## Bacteroides thetaiotaomicron BT_0542, tRNA/rRNA methyltransferase, SpoU-like protein [Q8AAC3]

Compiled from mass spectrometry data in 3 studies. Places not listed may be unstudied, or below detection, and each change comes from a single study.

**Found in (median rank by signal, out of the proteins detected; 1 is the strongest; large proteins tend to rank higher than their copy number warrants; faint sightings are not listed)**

cultured cells: no. 850 of 2000 (2 studies, 800 to 900)

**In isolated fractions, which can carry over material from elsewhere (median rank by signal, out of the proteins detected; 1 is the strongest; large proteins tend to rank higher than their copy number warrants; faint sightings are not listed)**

cultured cells, membranes: no. 860 of 3200 (1 study)

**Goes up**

whole cells of Bacteroides thetaiotaomicron VPI-5482; BT1221 (G6PDH) deletion vs wild type: 2× (n=6)
whole cells of Bacteroides thetaiotaomicron VPI-5482; rokA (glucokinase) deletion vs wild type: 1.6× (n=5)

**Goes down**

total membrane fraction of Bacteroides thetaiotaomicron VPI-5482 cultured anaerobically in rich medium; bamH deletion vs wild type: 1.5× (n=3)
whole cells of Bacteroides thetaiotaomicron VPI-5482; ppGpp0 in rokA deletion vs rokA deletion alone: 1.9× (n=5)